Cyclin Y-like 1 (Ccnyl1) in Rattus norvegicus

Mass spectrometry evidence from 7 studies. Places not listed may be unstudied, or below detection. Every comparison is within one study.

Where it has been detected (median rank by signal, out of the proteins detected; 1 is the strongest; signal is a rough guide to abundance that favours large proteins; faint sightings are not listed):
  spermatocytes — no. 280 of 4300 (1 study)
  spermatids — no. 290 of 4200 (1 study)
  Sertoli cells — no. 490 of 4400 (1 study)
  testis — no. 1800 of 4400 (2 studies)
  hippocampus — no. 4600 of 8500 (2 studies, 4400 to 4800)
  glomerulus — no. 4100 of 6200 (1 study)

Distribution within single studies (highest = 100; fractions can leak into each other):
  testis 100, lung 12, kidney 8

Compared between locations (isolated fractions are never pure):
  synaptic vesicle fraction vs synaptosome fraction — Rattus norvegicus brain — 1.9-fold lower (n=3)
  testis vs kidney — Rattus norvegicus — 12-fold higher (n=4)